## Rnpepl1, Aminopeptidase RNPEPL1, Mus musculus

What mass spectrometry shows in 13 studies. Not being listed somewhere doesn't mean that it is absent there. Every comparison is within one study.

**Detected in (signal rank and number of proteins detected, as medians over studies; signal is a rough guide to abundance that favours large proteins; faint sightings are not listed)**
- aorta — no. 1500 of 4800 (1 study)
- mIMCD3 cells — no. 2900 of 5400 (1 study)
- sublingual gland — no. 2400 of 3900 (1 study)
- kidney — no. 3200 of 5100 (3 studies, 3200 to 6500)
- kidney glomerulus — no. 4300 of 8800 (1 study)
- liver — no. 4700 of 7800 (5 studies, 2100 to 6600)

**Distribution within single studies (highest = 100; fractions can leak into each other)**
- fractions of neural stem cells: cytosol 100, whole 46

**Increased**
- high-fat diet vs normal chow diet [liver of mice]: 1.5× (n=8)
- Tmed6 knockdown vs control [mouse MIN6 pancreatic beta-cells]: 1.6× (n=4)